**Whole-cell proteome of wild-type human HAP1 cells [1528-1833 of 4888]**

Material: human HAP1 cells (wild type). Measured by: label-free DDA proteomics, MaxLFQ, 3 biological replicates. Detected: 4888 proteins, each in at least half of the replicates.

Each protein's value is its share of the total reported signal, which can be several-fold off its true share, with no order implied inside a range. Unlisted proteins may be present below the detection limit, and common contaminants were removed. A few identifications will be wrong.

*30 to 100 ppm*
Mth938 domain-containing protein (AAMDC); ATP-binding cassette sub-family F member 2 (ABCF2); Abl interactor 2 (ABI2); Golgi resident protein GCP60 (ACBD3); Peroxisomal acyl-coenzyme A oxidase 1 (ACOX1); Activity-dependent neuroprotector homeobox protein (ADNP); Arf-GAP domain and FG repeat-containing protein 1 (AGFG1); Ferroptosis suppressor protein 1 (AIFM2); AH receptor-interacting protein (AIP); Aldo-keto reductase family 1 member A1 (AKR1A1); Aflatoxin B1 aldehyde reductase member 2 (AKR7A2); Ankyrin repeat and KH domain-containing protein 1 (ANKHD1); Annexin A11 (ANXA11).
Annexin A4 (ANXA4); Methylthioribulose-1-phosphate dehydratase (APIP); DCC-interacting protein 13-alpha (APPL1); Rho GTPase-activating protein 1 (ARHGAP1); E3 ubiquitin-protein ligase ARIH1 (ARIH1); ADP-ribosylation factor-like protein 6-interacting protein 4 (ARL6IP4); ADP-ribosylation factor-like protein 8B (ARL8B); Armadillo repeat-containing protein 6 (ARMC6); Histone chaperone ASF1A (ASF1A); Argininosuccinate synthase (ASS1); ATPase family AAA domain-containing protein 2 (ATAD2); Ubiquitin-like-conjugating enzyme ATG3 (ATG3); V-type proton ATPase subunit d 1 (ATP6V0D1).
V-type proton ATPase subunit G 1 (ATP6V1G1); Ataxin-2 (ATXN2); Dehydrogenase/reductase SDR family member 6 (BDH2); Protein BRICK1 (BRK1); Bystin (BYSL); Calcium/calmodulin-dependent protein kinase type II subunit delta (CAMK2D); Calcyphosin-2 (CAPS2); Catalase (CAT); E3 ubiquitin-protein ligase CBL (CBL); Coiled-coil domain-containing protein 86 (CCDC86); G1/S-specific cyclin-D3 (CCND3); Serine/threonine-protein kinase MRCK beta (CDC42BPB); Cyclin-dependent kinase 4 (CDK4).
CCAAT/enhancer-binding protein zeta (CEBPZ); CUGBP Elav-like family member 1 (CELF1); Chromosome alignment-maintaining phosphoprotein 1 (CHAMP1); Protein cholesin (CHLSN); Charged multivesicular body protein 4a (CHMP4A); CLIP-associating protein 1 (CLASP1); CLIP-associating protein 2 (CLASP2); ATP-dependent Clp protease proteolytic subunit, mitochondrial (CLPP); ATP-dependent clpX-like chaperone, mitochondrial (CLPX); Protein CMSS1 (CMSS1); Coronin-7 (CORO7); Cleavage and polyadenylation specificity factor subunit 1 (CPSF1); Carnitine O-palmitoyltransferase 2, mitochondrial (CPT2).
Adapter molecule crk (CRK); Cartilage-associated protein (CRTAP); Casein kinase II subunit alpha' (CSNK2A2); Catenin alpha-1 (CTNNA1); RNA polymerase-associated protein CTR9 homolog (CTR9); Cathepsin D (CTSD); Cathepsin Z (CTSZ); Cullin-2 (CUL2); Cullin-3 (CUL3); CXXC motif containing zinc binding protein (CZIB); Death-associated protein 1 (DAP); Aspartate--tRNA ligase, mitochondrial (DARS2); Deoxycytidine kinase (DCK).
Probable ATP-dependent RNA helicase DDX23 (DDX23); Disks large homolog 1 (DLG1); Dynein axonemal assembly factor 5 (DNAAF5); DnaJ homolog subfamily B member 11 (DNAJB11); DnaJ homolog subfamily C member 9 (DNAJC9); Deoxyribonuclease-2-alpha (DNASE2); Dynamin-binding protein (DNMBP); Dedicator of cytokinesis protein 7 (DOCK7); Protein Dr1 (DR1); Developmentally-regulated GTP-binding protein 2 (DRG2); Dual specificity protein phosphatase 9 (DUSP9); Dynein light chain Tctex-type 1 (DYNLT1); Eukaryotic translation initiation factor 2A (EIF2A).
Interferon-induced, double-stranded RNA-activated protein kinase (EIF2AK2); Translation initiation factor eIF2B subunit gamma (EIF2B3); Translation initiation factor eIF2B subunit epsilon (EIF2B5); Zinc phosphodiesterase ELAC protein 2 (ELAC2); ELAV-like protein 2 (ELAVL2); Elongin-A (ELOA); Ribosomal RNA small subunit methyltransferase NEP1 (EMG1); Transcription and mRNA export factor ENY2 (ENY2); Epidermal growth factor receptor substrate 15-like 1 (EPS15L1); Erlin-2 (ERLIN2); ERO1-like protein alpha (ERO1A); Exocyst complex component 5 (EXOC5); Exosome complex component RRP46 (EXOSC5).
Constitutive coactivator of PPAR-gamma-like protein 1 (FAM120A); Protein FAM98A (FAM98A); F-box only protein 22 (FBXO22); Pre-mRNA 3'-end-processing factor FIP1 (FIP1L1); Mitochondrial fission 1 protein (FIS1); Peptidyl-prolyl cis-trans isomerase FKBP9 (FKBP9); Fragile X messenger ribonucleoprotein 1 (FMR1); Ketosamine-3-kinase (FN3KRP); Protein farnesyltransferase/geranylgeranyltransferase type-1 subunit alpha (FNTA); Protein FRG1 (FRG1); Alpha-ketoglutarate-dependent dioxygenase FTO (FTO); pre-rRNA 2'-O-ribose RNA methyltransferase FTSJ3 (FTSJ3); RNA-binding protein FXR2 (FXR2).
GRIP and coiled-coil domain-containing protein 2 (GCC2); GRB10-interacting GYF protein 2 (GIGYF2); GMP reductase 2 (GMPR2); Guanine nucleotide-binding protein G(I)/G(S)/G(O) subunit gamma-5 (GNG5); N-acetylglucosamine-6-sulfatase (GNS); Golgin subfamily B member 1 (GOLGB1); Gephyrin (GPHN); Glyoxylate reductase/hydroxypyruvate reductase (GRHPR); General transcription factor IIF subunit 1 (GTF2F1); GTP-binding protein 1 (GTPBP1); GTP-binding protein 4 (GTPBP4); Glycogen [starch] synthase, muscle (GYS1); Hydroxyacylglutathione hydrolase, mitochondrial (HAGH).
HBS1-like protein (HBS1L); HEAT repeat-containing protein 1 (HEATR1); Beta-hexosaminidase subunit alpha (HEXA); Hepatocyte growth factor-regulated tyrosine kinase substrate (HGS); Porphobilinogen deaminase (HMBS); High mobility group protein HMGI-C (HMGA2); High mobility group nucleosome-binding domain-containing protein 4 (HMGN4); Heterogeneous nuclear ribonucleoprotein H2 (HNRNPH2); Heterogeneous nuclear ribonucleoprotein L-like (HNRNPLL); Histone PARylation factor 1 (HPF1); Hydroxysteroid dehydrogenase-like protein 2 (HSDL2); Heat shock 70 kDa protein 14 (HSPA14); Intraflagellar transport protein 25 homolog (IFT25).
Immunoglobulin-binding protein 1 (IGBP1); Insulin-like growth factor 2 mRNA-binding protein 2 (IGF2BP2); Protein Red (IK); Integrin-linked kinase-associated serine/threonine phosphatase 2C (ILKAP); Importin-8 (IPO8); Lysine-specific demethylase 3B (KDM3B); Importin subunit alpha-3 (KPNA4); EKC/KEOPS complex subunit LAGE3 (LAGE3); Lysosome-associated membrane glycoprotein 2 (LAMP2); Ribosomal biogenesis protein LAS1L (LAS1L); DNA ligase 1 (LIG1); Alpha-2-macroglobulin receptor-associated protein (LRPAP1); Leucine-rich repeat-containing protein 59 (LRRC59).
Leucine-rich repeat flightless-interacting protein 1 (LRRFIP1); U6 snRNA-associated Sm-like protein LSm3 (LSM3); Putative RNA-binding protein Luc7-like 1 (LUC7L); Acyl-protein thioesterase 2 (LYPLA2); Melanoma-associated antigen D2 (MAGED2); Protein mago nashi homolog 2 (MAGOHB); Mitogen-activated protein kinase 14 (MAPK14); Mitogen-activated protein kinase 3 (MAPK3); Membrane-bound acylglycerophosphatidylinositol O-acyltransferase MBOAT7 (MBOAT7); Protein MON2 homolog (MON2); Bifunctional methylenetetrahydrofolate dehydrogenase/cyclohydrolase, mitochondrial (MTHFD2); Metaxin-2 (MTX2); c-Myc-binding protein (MYCBP).
Myelin expression factor 2 (MYEF2); MYG1 exonuclease (MYG1); Unconventional myosin-Ic (MYO1C); Unconventional myosin-Va (MYO5A); Unconventional myosin-VI (MYO6); N-alpha-acetyltransferase 25, NatB auxiliary subunit (NAA25); Nicotinate phosphoribosyltransferase (NAPRT); RNA cytidine acetyltransferase (NAT10); Protein NDRG3 (NDRG3); NADH dehydrogenase [ubiquinone] 1 alpha subcomplex subunit 2 (NDUFA2); NADH dehydrogenase [ubiquinone] 1 alpha subcomplex subunit 5 (NDUFA5); NADH dehydrogenase [ubiquinone] flavoprotein 2, mitochondrial (NDUFV2); Serine/threonine-protein kinase Nek9 (NEK9).
Neudesin (NENF); MKI67 FHA domain-interacting nucleolar phosphoprotein (NIFK); Neurolysin, mitochondrial (NLN); Nucleolar protein 11 (NOL11); U3 small nucleolar RNA-associated protein NOL7 (NOL7); Polynucleotide 5'-hydroxyl-kinase NOL9 (NOL9); Nucleolar protein 16 (NOP16); 28S rRNA (cytosine(4447)-C(5))-methyltransferase (NOP2); N-terminal Xaa-Pro-Lys N-methyltransferase 1 (NTMT1); Cancer-related nucleoside-triphosphatase (NTPCR); NudC domain-containing protein 1 (NUDCD1); FMR1-interacting protein NUFIP2 (NUFIP2); Nucleoporin NUP188 (NUP188).
Nuclear pore complex protein Nup214 (NUP214); Nucleoporin Nup37 (NUP37); Nucleoporin p54 (NUP54); Nucleoporin p58/p45 (NUP58); Nuclear pore complex protein Nup88 (NUP88); Protein O-GlcNAcase (OGA); Oxysterol-binding protein 1 (OSBP); Protein kinase C and casein kinase substrate in neurons protein 2 (PACSIN2); PRKC apoptosis WT1 regulator protein (PAWR); Protein PBDC1 (PBDC1); Phosphoglucomutase-1 (PGM1); PH domain leucine-rich repeat-containing protein phosphatase 2 (PHLPP2); Phosphatidylinositol-binding clathrin assembly protein (PICALM).
Pirin (PIR); Phosphatidylinositol transfer protein alpha isoform (PITPNA); Phospholipase A-2-activating protein (PLAA); 1-phosphatidylinositol 4,5-bisphosphate phosphodiesterase gamma-1 (PLCG1); Serine/threonine-protein kinase PLK1 (PLK1); Phosphomannomutase 2 (PMM2); Mitochondrial-processing peptidase subunit alpha (PMPCA); RNA-binding protein PNO1 (PNO1); Polyribonucleotide nucleotidyltransferase 1, mitochondrial (PNPT1); Podocalyxin (PODXL); Pogo transposable element with ZNF domain (POGZ); DNA polymerase delta catalytic subunit (POLD1); DNA polymerase delta subunit 2 (POLD2).
DNA polymerase epsilon subunit 3 (POLE3); DNA-directed RNA polymerase II subunit RPB2 (POLR2B); DNA-directed RNA polymerases I, II, and III subunit RPABC3 (POLR2H); Ribonucleases P/MRP protein subunit POP1 (POP1); Peptidyl-prolyl cis-trans isomerase G (PPIG); Peptidyl-prolyl cis-trans isomerase-like 4 (PPIL4); Protein phosphatase 1 regulatory subunit 14A (PPP1R14A); Protein phosphatase inhibitor 2 (PPP1R2); Protein phosphatase 1 regulatory subunit 7 (PPP1R7); Serine/threonine-protein phosphatase 2A 56 kDa regulatory subunit delta isoform (PPP2R5D); Serine/threonine-protein phosphatase 2A 56 kDa regulatory subunit epsilon isoform (PPP2R5E); Serine/threonine-protein phosphatase 4 regulatory subunit 3A (PPP4R3A); Palmitoyl-protein thioesterase 1 (PPT1).
5'-AMP-activated protein kinase catalytic subunit alpha-1 (PRKAA1); cAMP-dependent protein kinase catalytic subunit alpha (PRKACA); 5'-AMP-activated protein kinase subunit gamma-1 (PRKAG1); Protein arginine N-methyltransferase 3 (PRMT3); Serine/threonine-protein kinase PRP4 homolog (PRP4K); U4/U6 small nuclear ribonucleoprotein Prp31 (PRPF31); Pre-mRNA-splicing factor 38A (PRPF38A); Pre-mRNA-splicing factor 38B (PRPF38B); U4/U6 small nuclear ribonucleoprotein Prp4 (PRPF4); PSME3-interacting protein (PSME3IP1); Polypyrimidine tract-binding protein 2 (PTBP2); Tyrosine-protein phosphatase non-receptor type 9 (PTPN9); Pseudouridylate synthase 7 homolog (PUS7).
Dihydropteridine reductase (QDPR); Rab-like protein 6 (RABL6); Double-strand-break repair protein rad21 homolog (RAD21); Ras-related protein Ral-A (RALA); Ribonucleoprotein PTB-binding 1 (RAVER1); Splicing factor 45 (RBM17); Oligoribonuclease, mitochondrial (REXO2); Chaperone Ric-8A (RIC8A); mRNA cap guanine-N(7) methyltransferase (RNMT); Ribosomal protein uL30-like (RPL7L1); Dolichyl-diphosphooligosaccharide--protein glycosyltransferase subunit 1 (RPN1); Regulation of nuclear pre-mRNA domain-containing protein 1B (RPRD1B); Small ribosomal subunit protein uS14 (RPS29).
Ribosomal protein S6 kinase alpha-1 (RPS6KA1); Ribosomal protein S6 kinase alpha-3 (RPS6KA3); Ribosomal RNA processing protein 1 homolog A (RRP1); RRP15-like protein (RRP15); Protein SAAL1 (SAAL1); Sec1 family domain-containing protein 1 (SCFD1); Sterol carrier protein 2 (SCP2); 45 kDa calcium-binding protein (SDF4); Septin-8 (SEPTIN8); Superkiller complex protein 3 (SKIC3); SAFB-like transcription modulator (SLTM); Sperm-associated antigen 7 (SPAG7); C-Jun-amino-terminal kinase-interacting protein 4 (SPAG9).
Kinetochore protein Spc24 (SPC24); SRSF protein kinase 2 (SRPK2); Translocon-associated protein subunit delta (SSR4); Signal transducer and activator of transcription 3 (STAT3); Double-stranded RNA-binding protein Staufen homolog 1 (STAU1); Succinate--CoA ligase [ADP-forming] subunit beta, mitochondrial (SUCLA2); Transcription elongation factor SPT4 (SUPT4H1); Translational activator of cytochrome c oxidase 1 (TACO1); TBC1 domain family member 15 (TBC1D15); Testis-expressed protein 10 (TEX10); Transferrin receptor protein 1 (TFRC); Mitochondrial import inner membrane translocase subunit Tim10 (TIMM10); Mitochondrial import inner membrane translocase subunit Tim13 (TIMM13).
Translation machinery-associated protein 16 (TMA16); Transmembrane emp24 domain-containing protein 10 (TMED10); Transmembrane protein 33 (TMEM33); Tropomodulin-3 (TMOD3); Mitochondrial import receptor subunit TOM34 (TOMM34); Cellular tumor antigen p53 (TP53); Tripeptidyl-peptidase 2 (TPP2); E3 ubiquitin-protein ligase TRIM9 (TRIM9); Multifunctional methyltransferase subunit TRM112-like protein (TRMT112); Translin-associated protein X (TSNAX); Pre-rRNA-processing protein TSR1 homolog (TSR1); Tubulin gamma-1 chain (TUBG1); Ubiquitin-like modifier-activating enzyme 5 (UBA5).
Ubiquitin-like domain-containing CTD phosphatase 1 (UBLCP1); Ubiquilin-2 (UBQLN2); E3 ubiquitin-protein ligase UBR4 (UBR4); Putative E3 ubiquitin-protein ligase UBR7 (UBR7); E3 UFM1-protein ligase 1 (UFL1); E3 ubiquitin-protein ligase UHRF1 (UHRF1); U3 small nucleolar RNA-associated protein 15 homolog (UTP15); Utrophin (UTRN); Vesicle-associated membrane protein 2 (VAMP2); Vesicle-associated membrane protein-associated protein A (VAPA); Deubiquitinating protein VCPIP1 (VCPIP1); Vacuolar protein sorting-associated protein 4B (VPS4B); Actin-binding protein WASF2 (WASF2).
Actin nucleation-promoting factor WASL (WASL); WW domain-binding protein 11 (WBP11); WD repeat-containing protein 75 (WDR75); Synaptobrevin homolog YKT6 (YKT6); Zinc finger CCCH domain-containing protein 14 (ZC3H14); Zinc finger protein 706 (ZNF706); Zinc finger protein ZPR1 (ZPR1).